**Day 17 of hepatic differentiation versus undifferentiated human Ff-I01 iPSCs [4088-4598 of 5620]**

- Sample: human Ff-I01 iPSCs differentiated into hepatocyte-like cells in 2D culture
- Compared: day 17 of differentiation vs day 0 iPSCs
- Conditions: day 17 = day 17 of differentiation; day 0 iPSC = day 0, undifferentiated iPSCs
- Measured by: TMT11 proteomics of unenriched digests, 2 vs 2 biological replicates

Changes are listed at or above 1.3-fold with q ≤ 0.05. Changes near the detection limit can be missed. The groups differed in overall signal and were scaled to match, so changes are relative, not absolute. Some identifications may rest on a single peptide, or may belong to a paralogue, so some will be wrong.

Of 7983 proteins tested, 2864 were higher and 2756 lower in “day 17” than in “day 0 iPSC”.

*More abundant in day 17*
Gene,Factor,Consistent replicates,q
SNX4,2.7×,2/2,0.0008
RAB11B,2.7×,2/2,0.0006
LOXL4,2.7×,2/2,0.04
RPL37,2.7×,2/2,0.005
CACNB3,2.7×,2/2,0.01
ATP6V1E1,2.7×,2/2,0.0005
USP46,2.7×,2/2,0.006
BCORL1,2.7×,2/2,0.009
TRAF4,2.7×,2/2,0.003
TXNRD2,2.7×,2/2,0.001
PRKAR1A,2.7×,2/2,0.0008
M0R2C6,2.7×,2/2,0.0007
GALM,2.7×,2/2,0.003
IVD,2.7×,2/2,0.001
TPK1,2.7×,2/2,0.01
RAB11FIP1,2.7×,2/2,0.0009
PIGT,2.7×,2/2,0.001
MT-ND6,2.7×,2/2,0.01
RBM25,2.7×,2/2,0.006
CHPF,2.7×,2/2,0.004
PANX1,2.7×,2/2,0.007
AP2A2,2.6×,2/2,0.0006
NBAS,2.6×,2/2,0.0007
CLCN2,2.6×,2/2,0.01
UXS1,2.6×,2/2,0.004
SPTLC3,2.6×,2/2,0.02
NDUFS7,2.6×,2/2,0.0008
CTTN,2.6×,2/2,0.0009
NDUFS2,2.6×,2/2,0.0007
SHMT2,2.6×,2/2,0.0007
FAM219B,2.6×,2/2,0.04
SEC23A,2.6×,2/2,0.002
TSPAN9,2.6×,2/2,0.02
PPP1R14A,2.6×,2/2,0.008
AP2S1,2.6×,2/2,0.001
FARP2,2.6×,2/2,0.003
ATP6V1G1,2.6×,2/2,0.001
TOR1A,2.6×,2/2,0.002
VDAC3,2.6×,2/2,0.0006
SPATS2L,2.6×,2/2,0.001
RPUSD4,2.6×,2/2,0.03
PTRH1,2.6×,2/2,0.004
NDUFAF1,2.6×,2/2,0.001
CAMLG,2.6×,2/2,0.008
TMOD3,2.6×,2/2,0.0005
GCC1,2.6×,2/2,0.002
TMED3,2.6×,2/2,0.001
NIPSNAP2,2.6×,2/2,0.0009
FECH,2.6×,2/2,0.003
NFXL1,2.6×,2/2,0.001
P3H1,2.6×,2/2,0.0007
EEPD1,2.6×,2/2,0.008
ATP5F1C,2.6×,2/2,0.0007
BSDC1,2.6×,2/2,0.001
ASRGL1,2.6×,2/2,0.001
PIP4P1,2.6×,2/2,0.003
INS,2.6×,2/2,0.03
ATP5F1B,2.6×,2/2,0.0006
SFXN2,2.6×,2/2,0.008
LRP4,2.6×,2/2,0.006
SSBP1,2.6×,2/2,0.0006
METTL15,2.6×,2/2,0.002
CD34,2.6×,2/2,0.04
PRDX5,2.6×,2/2,0.0005
EOLA2,2.6×,2/2,0.03
TSPAN6,2.6×,2/2,0.002
HLA-DRB1,2.6×,2/2,0.005
RAB4B,2.6×,2/2,0.002
RAB11FIP4,2.6×,2/2,0.006
MRPL34,2.6×,2/2,0.02
COA4,2.6×,2/2,0.002
CUX1,2.6×,2/2,0.001
C16orf91,2.6×,2/2,0.02
MAIP1,2.6×,2/2,0.001
SMPD4,2.6×,2/2,0.02
CAMSAP3,2.6×,2/2,0.004
C19orf47,2.6×,2/2,0.004
BCKDHA,2.6×,2/2,0.0008
CRTAP,2.6×,2/2,0.0007
CNPY3,2.6×,2/2,0.0007
DGCR2,2.6×,2/2,0.03
TNFAIP2,2.6×,2/2,0.04
TMEM65,2.6×,2/2,0.004
CCDC51,2.6×,2/2,0.002
MCCC2,2.6×,2/2,0.0006
SNX3,2.6×,2/2,0.0007
AKAP1,2.6×,2/2,0.001
COL5A1,2.6×,2/2,0.05
MRPS16,2.6×,2/2,0.001
FASTKD5,2.6×,2/2,0.002
RAB11A,2.6×,2/2,0.006
TPM3,2.6×,2/2,0.0005
ATP13A3,2.6×,2/2,0.004
CHCHD6,2.6×,2/2,0.005
TTYH3,2.6×,2/2,0.004
PARS2,2.5×,2/2,0.002
NID1,2.5×,2/2,0.002
ARPC5L,2.5×,2/2,0.001
TMEM223,2.5×,2/2,0.004
BIN1,2.5×,2/2,0.008
HSPA9,2.5×,2/2,0.0005
UACA,2.5×,2/2,0.0008
BCKDHB,2.5×,2/2,0.001
ACTN4,2.5×,2/2,0.0005
CPT2,2.5×,2/2,0.0006
PGAM5,2.5×,2/2,0.0008
DIP2C,2.5×,2/2,0.01
EPB41L4B,2.5×,2/2,0.01
MRPS18A,2.5×,2/2,0.004
CMPK1,2.5×,2/2,0.001
JDP2,2.5×,2/2,0.03
TDRD7,2.5×,2/2,0.01
ZNF189,2.5×,2/2,0.02
SUV39H2,2.5×,2/2,0.02
SGCE,2.5×,2/2,0.04
SEPTIN7,2.5×,2/2,0.0006
TUFM,2.5×,2/2,0.0006
NDUFB11,2.5×,2/2,0.001
EXOG,2.5×,2/2,0.01
EPB41L5,2.5×,2/2,0.001
ANXA3,2.5×,2/2,0.002
CA5B,2.5×,2/2,0.04
CDYL2,2.5×,2/2,0.04
CADM1,2.5×,2/2,0.009
MRPL44,2.5×,2/2,0.0008
SEMA7A,2.5×,2/2,0.02
TMEM131,2.5×,2/2,0.006
GALT,2.5×,2/2,0.003
ATPAF2,2.5×,2/2,0.002
PIGK,2.5×,2/2,0.002
GFER,2.5×,2/2,0.003
QPCTL,2.5×,2/2,0.02
AHNAK2,2.5×,2/2,0.005
PHYH,2.5×,2/2,0.002
LRCH1,2.5×,2/2,0.009
SECISBP2L,2.5×,2/2,0.03
ARPC1B,2.5×,2/2,0.0007
DPY19L3,2.5×,2/2,0.02
SCFD2,2.5×,2/2,0.001
UQCR10,2.5×,2/2,0.002
ARMC5,2.5×,2/2,0.02
CNNM4,2.5×,2/2,0.004
ABCD4,2.5×,2/2,0.005
SUPV3L1,2.5×,2/2,0.001
EXT2,2.5×,2/2,0.003
RAB23,2.5×,2/2,0.002
MRPL53,2.5×,2/2,0.001
ATP5F1A,2.5×,2/2,0.0007
CD81,2.5×,2/2,0.001
CRTC3,2.5×,2/2,0.04
CYP26A1,2.5×,2/2,0.02
MRPL41,2.5×,2/2,0.001
IKZF4,2.5×,2/2,0.01
L2HGDH,2.5×,2/2,0.001
GFM1,2.5×,2/2,0.0008
DNAJC10,2.5×,2/2,0.0009
MRPS6,2.5×,2/2,0.001
SAR1A,2.5×,2/2,0.004
ACVR1,2.5×,2/2,0.009
PUSL1,2.5×,2/2,0.03
C19orf12,2.5×,2/2,0.01
COL6A1,2.5×,2/2,0.02
MAP3K20,2.4×,2/2,0.02
GNAI2,2.4×,2/2,0.0009
MAGI3,2.4×,2/2,0.004
HYCC1,2.4×,2/2,0.002
FKBP7,2.4×,2/2,0.002
COG7,2.4×,2/2,0.001
CDC42EP3,2.4×,2/2,0.005
PMPCB,2.4×,2/2,0.001
AGK,2.4×,2/2,0.001
ST8SIA4,2.4×,2/2,0.04
hCG_1984214,2.4×,2/2,0.001
ATP5MF,2.4×,2/2,0.004
COG6,2.4×,2/2,0.001
ACAD10,2.4×,2/2,0.03
NOP10,2.4×,2/2,0.003
DDX49,2.4×,2/2,0.003
TMEM106B,2.4×,2/2,0.002
SMARCA2,2.4×,2/2,0.02
DPM3,2.4×,2/2,0.006
GFM2,2.4×,2/2,0.002
NUDT9,2.4×,2/2,0.001
HIBCH,2.4×,2/2,0.0009
ISCU,2.4×,2/2,0.001
CXXC4,2.4×,2/2,0.03
RAP2C,2.4×,2/2,0.002
LIAS,2.4×,2/2,0.01
AARS2,2.4×,2/2,0.001
CERS4,2.4×,2/2,0.03
UGGT1,2.4×,2/2,0.0007
LRATD2,2.4×,2/2,0.004
METTL9,2.4×,2/2,0.003
AGTRAP,2.4×,2/2,0.02
MRPS35,2.4×,2/2,0.0009
FBXO17,2.4×,2/2,0.01
C1GALT1C1,2.4×,2/2,0.003
COG5,2.4×,2/2,0.002
FAM91A1,2.4×,2/2,0.004
GNAQ,2.4×,2/2,0.002
UQCC3,2.4×,2/2,0.007
PTDSS2,2.4×,2/2,0.009
CNPY4,2.4×,2/2,0.02
YME1L1,2.4×,2/2,0.001
GNAI3,2.4×,2/2,0.001
PDGFRA,2.4×,2/2,0.03
MARCHF6,2.4×,2/2,0.02
PMM1,2.4×,2/2,0.009
REST,2.4×,2/2,0.04
ARFGAP3,2.4×,2/2,0.04
MTERF1,2.4×,2/2,0.02
CLTA,2.3×,2/2,0.001
GDPD1,2.3×,2/2,0.004
GDAP2,2.3×,2/2,0.003
CLCN7,2.3×,2/2,0.01
IP6K1,2.3×,2/2,0.03
ITM2B,2.3×,2/2,0.005
TFB2M,2.3×,2/2,0.007
POMGNT1,2.3×,2/2,0.009
SPTLC2,2.3×,2/2,0.001
MRPS31,2.3×,2/2,0.001
NDUFB3,2.3×,2/2,0.002
FAM107B,2.3×,2/2,0.002
PPA2,2.3×,2/2,0.0009
NDUFA4,2.3×,2/2,0.001
ADAM10,2.3×,2/2,0.001
ISOC2,2.3×,2/2,0.003
TJP2,2.3×,2/2,0.001
ATP5PD,2.3×,2/2,0.0009
SLC25A40,2.3×,2/2,0.03
AP2A1,2.3×,2/2,0.002
RIOX1,2.3×,2/2,0.002
MRPL52,2.3×,2/2,0.008
NAT14,2.3×,2/2,0.005
TACC2,2.3×,2/2,0.005
MAL2,2.3×,2/2,0.01
GLG1,2.3×,2/2,0.0008
GBA2,2.3×,2/2,0.002
CEP350,2.3×,2/2,0.005
DHDDS,2.3×,2/2,0.005
KDM6B,2.3×,2/2,0.02
CDC42BPG,2.3×,2/2,0.01
TRIM14,2.3×,2/2,0.01
ESRP2,2.3×,2/2,0.004
LEMD3,2.3×,2/2,0.002
MRPL54,2.3×,2/2,0.002
INPP5F,2.3×,2/2,0.003
RECQL5,2.3×,2/2,0.002
LARP4,2.3×,2/2,0.002
STX18,2.3×,2/2,0.004
STAM,2.3×,2/2,0.003
TRIP10,2.3×,2/2,0.001
PYURF,2.3×,2/2,0.02
GTF2H1,2.3×,2/2,0.004
CD47,2.3×,2/2,0.003

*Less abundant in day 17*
Symbol,Factor,Consistent replicates,q
TAF7,2.2×,2/2,0.004
SP4,2.2×,2/2,0.05
OFD1,2.2×,2/2,0.03
CLSPN,2.2×,2/2,0.03
ARNT,2.2×,2/2,0.04
ALDH16A1,2.2×,2/2,0.002
HDGFL2,2.2×,2/2,0.002
KNOP1,2.2×,2/2,0.009
TRIM26,2.2×,2/2,0.007
WASF1,2.2×,2/2,0.03
SH3BP4,2.2×,2/2,0.01
BID,2.2×,2/2,0.01
VPS4B,2.2×,2/2,0.004
CDYL,2.2×,2/2,0.006
DHX15,2.2×,2/2,0.001
POLR3F,2.2×,2/2,0.04
DPP9,2.2×,2/2,0.006
PBX2,2.2×,2/2,0.01
KIFAP3,2.2×,2/2,0.02
GTF2B,2.1×,2/2,0.003
PSMC5,2.1×,2/2,0.001
MTA3,2.1×,2/2,0.003
SMG8,2.1×,2/2,0.009
PIK3R4,2.1×,2/2,0.007
NOL11,2.1×,2/2,0.002
EDC4,2.1×,2/2,0.004
TXNDC17,2.1×,2/2,0.003
RFX5,2.1×,2/2,0.03
PSMB4,2.1×,2/2,0.002
MKLN1,2.1×,2/2,0.01
NUMA1,2.1×,2/2,0.008
NANP,2.1×,2/2,0.03
NIBAN1,2.1×,2/2,0.02
LSM5,2.1×,2/2,0.009
SLC29A1,2.1×,2/2,0.02
RNF126,2.1×,2/2,0.02
MAGED4,2.1×,2/2,0.02
NELFA,2.1×,2/2,0.005
GATAD2A,2.1×,2/2,0.004
CNOT8,2.1×,2/2,0.01
PRKRA,2.1×,2/2,0.004
COMMD8,2.1×,2/2,0.01
SRPK2,2.1×,2/2,0.005
PSMB1,2.1×,2/2,0.003
MYO1E,2.1×,2/2,0.005
DNM1L,2.1×,2/2,0.002
RIDA,2.1×,2/2,0.002
PRRC2C,2.1×,2/2,0.001
AMDHD2,2.1×,2/2,0.01
GET4,2.1×,2/2,0.005
GTF3C2,2.1×,2/2,0.003
CHMP4B,2.1×,2/2,0.003
ARAF,2.1×,2/2,0.02
RNF31,2.1×,2/2,0.03
POLB,2.1×,2/2,0.004
EIF3F,2.1×,2/2,0.002
SAMD1,2.1×,2/2,0.03
SPAST,2.1×,2/2,0.02
CIAO1,2.1×,2/2,0.006
PPP2R5C,2.1×,2/2,0.01
MALT1,2.1×,2/2,0.02
CEBPZ,2.1×,2/2,0.002
RASA1,2.1×,2/2,0.01
PWP2,2.1×,2/2,0.003
POLR2L,2.1×,2/2,0.006
ARHGAP12,2.1×,2/2,0.008
PNKP,2.1×,2/2,0.004
SKIC2,2.1×,2/2,0.006
AGO2,2.1×,2/2,0.002
CNN2,2.1×,2/2,0.004
PCYOX1L,2.1×,2/2,0.03
MINDY3,2.1×,2/2,0.02
TBK1,2.1×,2/2,0.008
RPS12,2.1×,2/2,0.002
USP42,2.1×,2/2,0.04
FUT11,2.1×,2/2,0.03
EDRF1,2.1×,2/2,0.03
H0Y980,2.1×,2/2,0.02
DNPH1,2.1×,2/2,0.009
Mgu,2.1×,2/2,0.05
PATZ1,2.1×,2/2,0.02
PPIL1,2.1×,2/2,0.002
DVL2,2.1×,2/2,0.005
HEATR1,2.1×,2/2,0.002
SS18L2,2.1×,2/2,0.03
USP3,2.1×,2/2,0.02
HECTD1,2.1×,2/2,0.01
ATAT1,2.1×,2/2,0.04
AP4S1,2.1×,2/2,0.01
FBLIM1,2.1×,2/2,0.006
TWF2,2.1×,2/2,0.007
ANKHD1,2.1×,2/2,0.004
TAB1,2.1×,2/2,0.005
RB1,2.1×,2/2,0.01
GID8,2.1×,2/2,0.005
MPP2,2.1×,2/2,0.01
ROBO1,2.1×,2/2,0.03
PCGF6,2.1×,2/2,0.03
MAML1,2.1×,2/2,0.04
RSF1,2.1×,2/2,0.004
FLCN,2.1×,2/2,0.04
KIF3A,2.1×,2/2,0.01
CCDC85C,2.1×,2/2,0.02
EXOSC8,2.1×,2/2,0.003
ARL2BP,2.1×,2/2,0.03
HOOK1,2.1×,2/2,0.007
PSMD1,2.1×,2/2,0.002
SELENOH,2.1×,2/2,0.003
ATAD2B,2.1×,2/2,0.006
URI1,2.1×,2/2,0.01
LSM6,2.1×,2/2,0.003
HEBP1,2.1×,2/2,0.008
RPS23,2.1×,2/2,0.006
RPS11,2.1×,2/2,0.002
RAPGEF1,2.1×,2/2,0.03
RPL18A,2.1×,2/2,0.004
CNOT1,2.1×,2/2,0.003
SART3,2.1×,2/2,0.03
KIF21A,2.1×,2/2,0.007
METTL14,2×,2/2,0.01
EIF3I,2×,2/2,0.002
ABCF3,2×,2/2,0.007
RPS26,2×,2/2,0.004
CINP,2×,2/2,0.02
LSM7,2×,2/2,0.01
STXBP1,2×,2/2,0.03
RAD23A,2×,2/2,0.04
HDAC3,2×,2/2,0.01
GPBP1,2×,2/2,0.04
MDK,2×,2/2,0.04
MAP2K4,2×,2/2,0.006
RPP30,2×,2/2,0.003
AHDC1,2×,2/2,0.03
SPIN1,2×,2/2,0.007
NECAP2,2×,2/2,0.01
TAF6L,2×,2/2,0.02
SMAD5,2×,2/2,0.01
KTI12,2×,2/2,0.04
EIF3D,2×,2/2,0.002
WDR43,2×,2/2,0.003
CALM2,2×,2/2,0.002
TCEB2,2×,2/2,0.003
NCK2,2×,2/2,0.004
MCTS1,2×,2/2,0.006
TRAPPC12,2×,2/2,0.006
MED15,2×,2/2,0.008
BCAS3,2×,2/2,0.02
ASAP3,2×,2/2,0.02
NELFE,2×,2/2,0.006
ING1,2×,2/2,0.05
NUTF2,2×,2/2,0.003
YTHDC2,2×,2/2,0.006
DDX5,2×,2/2,0.002
RPS3,2×,2/2,0.006
CEP112,2×,2/2,0.03
PSMC3,2×,2/2,0.002
DDX21,2×,2/2,0.002
SSU72,2×,2/2,0.006
GATAD2B,2×,2/2,0.008
UBQLN1,2×,2/2,0.01
EML1,2×,2/2,0.02
AKR1A1,2×,2/2,0.006
TUT1,2×,2/2,0.03
YEATS4,2×,2/2,0.02
NAMPT,2×,2/2,0.04
ZC3H15,2×,2/2,0.006
USP34,2×,2/2,0.02
SMG5,2×,2/2,0.02
NOL7,2×,2/2,0.005
RPS13,2×,2/2,0.004
ARAP1,2×,2/2,0.02
MLLT1,2×,2/2,0.04
PAGR1,2×,2/2,0.02
RPSA,2×,2/2,0.005
GSTA4,2×,2/2,0.01
EXOSC2,2×,2/2,0.004
HIF1AN,2×,2/2,0.03
PSMA2,2×,2/2,0.003
EIF3L,2×,2/2,0.003
CNOT2,2×,2/2,0.004
CELF1,2×,2/2,0.004
TSC1,2×,2/2,0.02
SLC25A21,2×,2/2,0.02
NUB1,2×,2/2,0.02
SNF8,2×,2/2,0.006
SMNDC1,2×,2/2,0.004
CNOT9,2×,2/2,0.01
PUS3,2×,2/2,0.02
PDCD6,2×,2/2,0.006
ZMYM3,2×,2/2,0.003
DHX29,2×,2/2,0.004
C7orf50,2×,2/2,0.02
PSMA3,2×,2/2,0.007
RPS3A,2×,2/2,0.006
MED22,2×,2/2,0.01
EXOSC1,2×,2/2,0.004
NSRP1,2×,2/2,0.03
RNF113A,2×,2/2,0.01
CAP1,2×,2/2,0.004
KIFBP,2×,2/2,0.01
DCAF11,2×,2/2,0.01
RPS27A,2×,2/2,0.004
ASCC2,2×,2/2,0.02
SUPT5H,2×,2/2,0.003
FOXK2,2×,2/2,0.03
STRN4,2×,2/2,0.003
SGF29,2×,2/2,0.01
RAB13,2×,2/2,0.006
EIF3E,2×,2/2,0.004
INA,2×,2/2,0.02
SHC1,2×,2/2,0.004
ATE1,2×,2/2,0.02
WDR3,2×,2/2,0.003
MYLK,2×,2/2,0.03
CACUL1,2×,2/2,0.03
SGTB,2×,2/2,0.02
CNOT3,2×,2/2,0.004
UBR1,1.9×,2/2,0.02
WDR59,1.9×,2/2,0.009
DDHD2,1.9×,2/2,0.04
NARS,1.9×,2/2,0.02
RMND5A,1.9×,2/2,0.02
RALBP1,1.9×,2/2,0.01
FGFR3,1.9×,2/2,0.01
AHCYL1,1.9×,2/2,0.003
HK1,1.9×,2/2,0.003
MYL9,1.9×,2/2,0.03
VPS33B,1.9×,2/2,0.007
GCLC,1.9×,2/2,0.01
NCOR2,1.9×,2/2,0.01
THG1L,1.9×,2/2,0.03
POLR2B,1.9×,2/2,0.003
PSMD3,1.9×,2/2,0.002
DIAPH2,1.9×,2/2,0.02
KIF2A,1.9×,2/2,0.02
ABCC1,1.9×,2/2,0.02
BAG2,1.9×,2/2,0.004
RABEPK,1.9×,2/2,0.01
PHKG2,1.9×,2/2,0.05
RANBP9,1.9×,2/2,0.01
UBE3A,1.9×,2/2,0.006
AIMP1,1.9×,2/2,0.003
SMARCB1,1.9×,2/2,0.006
TRMT11,1.9×,2/2,0.01
MAP4K4,1.9×,2/2,0.003
RNMT,1.9×,2/2,0.004
PSMA1,1.9×,2/2,0.005
LIN28B,1.9×,2/2,0.01
FAM195B,1.9×,2/2,0.02
EXOSC3,1.9×,2/2,0.007
EIF5B,1.9×,2/2,0.003
PFKL,1.9×,2/2,0.003
EIF2B2,1.9×,2/2,0.008
CPSF3,1.9×,2/2,0.003
POGZ,1.9×,2/2,0.004
PSMD12,1.9×,2/2,0.003